**Asr1p (ASR1) in Candida albicans**

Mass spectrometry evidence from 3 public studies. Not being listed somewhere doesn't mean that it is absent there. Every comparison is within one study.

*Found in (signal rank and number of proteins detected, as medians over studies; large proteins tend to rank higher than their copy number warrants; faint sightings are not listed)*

• cultured cells | no. 1400 of 3600 (3 studies, 680 to 3000)

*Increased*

• gid5 deletion vs wild type, in Candida albicans cells: 3.1× (n=3)
• gid4 deletion vs wild type, before copper stress, in Candida albicans cells: 3.4× (n=3)
• gid4 deletion vs wild type, 15 min copper stress, in Candida albicans cells: 3× (n=3)
• gid4 deletion vs wild type, 60 min copper stress, in Candida albicans cells: 3× (n=2)

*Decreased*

• YNB-NAG vs YNB minimal medium, in Candida albicans SC5314 cells: 2.7× (n=4)
• Spider medium vs YNB minimal medium, in Candida albicans SC5314 cells: 1.8× (n=4)
• 60 min copper stress vs before copper, wild type, in Candida albicans cells: 1.7× (n=2)